**ZFX Zinc finger X-chromosomal protein, Homo sapiens [P17010]**

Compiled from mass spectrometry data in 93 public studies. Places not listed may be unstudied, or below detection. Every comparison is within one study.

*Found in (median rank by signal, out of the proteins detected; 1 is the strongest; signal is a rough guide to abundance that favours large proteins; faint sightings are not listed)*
  skin tumor	no. 2500 of 6500 (1 study)
  VL-17A cells	no. 2600 of 6100 (1 study)
  Merkel cell carcinoma xenograft tumor (Homo sapiens with Mus musculus)	no. 3400 of 11000 (1 study)
  BT-20 cells	no. 3100 of 8100 (1 study)
  pancreatic cancer cells	no. 2300 of 4000 (1 study)
  T-ALL cells	no. 3200 of 7500 (1 study)
  CD8+ CAR-T cells	no. 3000 of 6400 (1 study)
  A549 cells (Homo sapiens with Human adenovirus C serotype 5)	no. 2800 of 5600 (1 study)
  articular chondrocytes	no. 3300 of 7200 (1 study)
  CD34+ hematopoietic stem/progenitor cells	no. 3300 of 7000 (1 study)
  NCI-H660 cells	no. 4000 of 9500 (1 study)
  BT-474 cells	no. 3100 of 5600 (1 study)
  SUM159PT cells	no. 3100 of 5600 (1 study)
  A549 cells (Homo sapiens with Influenza A virus)	no. 4000 of 8800 (2 studies, 3200 to 4700)
  iPSC-derived neural cells	no. 3900 of 8300 (1 study)
  A549 cells	no. 3900 of 8200 (3 studies, 3400 to 4200)
  MCF10A cells	no. 3400 of 5600 (1 study)
  K029A cells	no. 3700 of 6600 (1 study)
  CD4+ T cells	no. 4000 of 7700 (2 studies, 2600 to 5300)
  OV231 cells	no. 3800 of 7200 (1 study)
  naive T cells	no. 3400 of 5400 (1 study)
  NALM-6 cells	no. 4100 of 8100 (1 study)
  K562 cells	no. 3600 of 6100 (3 studies, 2600 to 5000)
  LNCaP cells	no. 4400 of 8800 (1 study)
  THP-1 cells	no. 3900 of 7100 (1 study)
  SK-BR-3 cells	no. 3500 of 5700 (2 studies, 3200 to 3900)
  neurons	no. 3600 of 5800 (1 study)
  fibroblasts (Homo sapiens with Murine respirovirus)	no. 4100 of 7300 (1 study)
  neural progenitor cells	no. 3700 of 5700 (1 study)
  HEK293T cells	no. 3900 of 6300 (4 studies, 2700 to 5000)
  prostate cancer cells	no. 4800 of 9600 (1 study)
  HEK293 cells	no. 4500 of 8200 (4 studies, 3200 to 5500)
  U937 cells	no. 4200 of 7300 (1 study)
  GAMG cells	no. 4200 of 7400 (1 study)
  PEO1 cells	no. 3900 of 6300 (1 study)
  RKO cells	no. 4300 of 7300 (2 studies, 4100 to 4400)
  iPSC-derived neuronal cells	no. 4400 of 7600 (1 study)
  AML cells	no. 3900 of 6000 (1 study)
  KBM-7 cells	no. 4400 of 7500 (1 study)
  double-positive cells	no. 3900 of 5800 (1 study)
  MCF7 cells	no. 4600 of 8300 (3 studies, 4400 to 5900)
  MDA-MB-231-LM2 cells	no. 3800 of 5600 (1 study)
  MDA-MB-468 cells	no. 3800 of 5600 (1 study)
  N/TERT-1 keratinocytes	no. 4300 of 6900 (1 study)
  memory T cells	no. 3800 of 5500 (1 study)
  HaCaT cells	no. 4800 of 8400 (1 study)
  HepG2 cells	no. 4700 of 7700 (3 studies, 3800 to 5400)
  pericytes	no. 4300 of 6500 (1 study)
  fibroblasts (Homo sapiens with Human betaherpesvirus 5)	no. 4500 of 6900 (1 study)
  fibroblasts	no. 4600 of 7300 (3 studies, 4100 to 4700)
  OCI-Ly1 cells	no. 4800 of 7900 (1 study)
  pericytes (Homo sapiens with Human immunodeficiency virus 1 with Severe acute respiratory syndrome coronavirus 2)	no. 4400 of 6500 (1 study)
  MDA-MB-231 cells	no. 4800 of 7500 (2 studies, 3900 to 5700)
  leukemic stem/progenitor cells	no. 4900 of 7800 (1 study)
  HFFF-TERT fibroblasts (Homo sapiens with human cytomegalovirus)	no. 4700 of 7300 (1 study)
  pericytes (Homo sapiens with Severe acute respiratory syndrome coronavirus 2)	no. 4500 of 6500 (1 study)
  THP-1 macrophages (Homo sapiens with Vaccinia virus)	no. 4700 of 7200 (1 study)
  mesenchymal stem cells	no. 4600 of 6800 (1 study)
  SH-SY5Y cells	no. 5400 of 9400 (3 studies, 4900 to 6300)
  ARPE-19 cells	no. 5100 of 8300 (1 study)
  PC-3 cells	no. 5400 of 9000 (1 study)
  mobilized peripheral blood CD34+ cells	no. 5200 of 8300 (1 study)
  THP-1 macrophages	no. 4800 of 7100 (1 study)
  HT-1080 cells	no. 5400 of 8900 (1 study)
  induced pluripotent stem cells	no. 5400 of 8800 (2 studies, 4500 to 6200)
  1BR3-hTERT cells	no. 4900 of 7400 (1 study)
  HCT116 cells	no. 5400 of 8300 (2 studies, 4800 to 6000)
  SEM cells	no. 5400 of 8100 (1 study)
  T-REx-293 cells	no. 6100 of 8900 (1 study)

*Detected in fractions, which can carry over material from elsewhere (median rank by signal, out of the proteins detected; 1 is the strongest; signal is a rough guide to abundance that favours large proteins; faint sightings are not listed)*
  Huh7 cells, nucleus	no. 820 of 4200 (1 study)
  RPE1 cells, chromatin	no. 1200 of 4600 (1 study)

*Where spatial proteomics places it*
  nucleus	NCI-H1568 cells, NCI-H2009 cells, HEK293 cells, iNeurons
  nucleus, including nucleolus	HCC827 cells, MCF7 cells, NCI-H322 cells, U251 cells

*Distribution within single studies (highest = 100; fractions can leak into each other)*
  COG-LL-319h cells 100, COG-LL-394h cells 95, MHH-CALL-2 cells 88, MHH-CALL-3 cells 86, down to CCRF-SB cells 40
  fractions of HEK293T cells: microsomes 100, REEP5-positive ER membrane vesicles 48, whole 28

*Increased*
  human A375 melanoma cells | gemcitabine plus JNK-IN-8 vs gemcitabine alone | 1.7x (n=3)
  embryoid bodies differentiated from human hi12 iPSCs vs human hi12 induced pluripotent stem cells | embryoid bodies vs iPSCs | 1.5x (n=3)
  human HEK293T cells | cysteine-free medium vs complete medium (24 h) | 2.4x (n=4)
  human HFFF-TERT fibroblasts | MG132 (from 2 h after infection) vs no MG132, in vaccinia virus infection at 12 h | 1.7x (n=3)
  proliferative early-passage human IMR90 lung fibroblasts | DMAG-17 (3 days) vs untreated | 1.6x (n=3)
  H9 human embryonic stem cells differentiating into induced neurons by NGN2 induction | day 10 vs day 0 of neuronal differentiation | 1.3x (n=2)
  H9 human embryonic stem cells differentiating into induced neurons by NGN2 induction | day 12 vs day 0 of neuronal differentiation | 1.4x (n=2)
  human iPSC-derived cells carrying doxycycline-inducible NGN2, cultured feeder-free | day 7 of neuronal induction vs undifferentiated iPSCs | 1.7x (n=3)
  human iPSC-derived cells carrying doxycycline-inducible NGN2, cultured feeder-free | day 14 of neuronal induction vs undifferentiated iPSCs | 2.1x (n=3)
  human Jurkat T cells | activation for 6 h vs unstimulated | 1.6x (n=3)
  human MCF-7 breast cancer cells FACS-sorted from 3D spheroids | co-culture with neural progenitor cells vs spheroids alone | 1.6x (n=4)
  PMA-differentiated human THP-1 macrophages | MVA infection with cytosine arabinoside (12 h) vs mock-infected (12 h) | 1.4x (n=2)

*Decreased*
  human A549 lung adenocarcinoma cells | bleomycin (60 ug/mL, 72 h) vs DMSO control | 1.6x (n=5)
  human A673 Ewing sarcoma cells with doxycycline-inducible EWSR1-FLI1 shRNA | doxycycline-induced EWSR1-FLI1 knockdown vs untreated | 3.8x (n=3)
  primary B cells isolated from human peripheral blood and cultured | EBV infection (4 days) vs uninfected | 2.2x (n=3)
  primary B cells isolated from human peripheral blood and cultured | EBV infection (7 days) vs uninfected | 2.3x (n=3)
  primary B cells isolated from human peripheral blood and cultured | EBV infection (14 days) vs uninfected | 2.4x (n=3)
  primary B cells isolated from human peripheral blood and cultured | EBV infection (28 days) vs uninfected | 2.4x (n=3)
  cultured human cells | covalent PIN1 inhibitor CL41 vs DMSO | 1.4x (n=2)
  human EW-7 Ewing sarcoma cells with doxycycline-inducible EWSR1-FLI1 shRNA | doxycycline-induced EWSR1-FLI1 knockdown vs untreated | 2.5x (n=3)
  human HEK293 cells | ATP5F1B knockout vs wild type | 1.6x (n=3)
  human HepG2 hepatoma cells | acetaminophen vs DMSO vehicle | 1.5x (n=3)
  human MCF7 breast cancer cells | long-term estrogen-deprived (LTED) vs parental, both serum-starved and unstimulated | 2.3x (n=3)
  human MDA-MB-231 breast cancer cells | palbociclib (7 days) vs DMSO, in serum-containing medium | 1.8x (n=2)
  human MDA-MB-231 breast cancer cells | palbociclib (7 days) vs DMSO, serum-free medium for the last 24 h | 2x (n=3)
  human PANC-1 pancreatic cancer cells | RMC-7977 (168 h) vs DMSO | 1.6x (n=3)
  human PaTu-8988T pancreatic cancer cells | 5 uM brequinar (24 h) vs DMSO | 1.4x (n=3)
  human U251 glioblastoma cells under continuous temozolomide treatment | temozolomide for 6 days vs untreated | 4.2x (n=5)
  human U251 glioblastoma cells under continuous temozolomide treatment | temozolomide for 10 days vs untreated | 2.5x (n=5)

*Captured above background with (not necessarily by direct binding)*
  engineered vascular tissues (fibrin-based 3D hydrogels) from primary human aortic smooth muscle cells, deglycosylated | guanidine-extracted ECM-enriched fraction vs tissue lysis buffer soluble fraction | 13x (n=7)
  anti-IGF2BP3 or control IgG immunoprecipitates from human HCT116 cells | anti-IGF2BP3 pull-down with RNase wash vs control IgG, DMSO vehicle | quantified only in IGF2BP3 DMSO RNase (n=3)

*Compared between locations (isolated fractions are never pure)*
  Homo sapiens CD4+ T cells | nucleus vs cytosol, resting cells | 19x higher (n=3)
  human HEK293T cells expressing cleavable epitope-tagged REEP5 | microsomes vs cell lysate | 3.4x higher (n=3)
  human HEK293T cells expressing cleavable epitope-tagged SEC61b | microsomes vs cell lysate | 1.8x higher (n=3)

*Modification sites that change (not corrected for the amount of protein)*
  S543 phosphorylation (P17010): human pancreatic ductal adenocarcinoma cells | copanlisib (24 h) vs vehicle control (24 h) | 2.7x lower (n=3)
  S543 phosphorylation (P17010): human pancreatic ductal adenocarcinoma cells | copanlisib plus subasumstat (24 h) vs vehicle control (24 h) | 3.3x lower (n=3)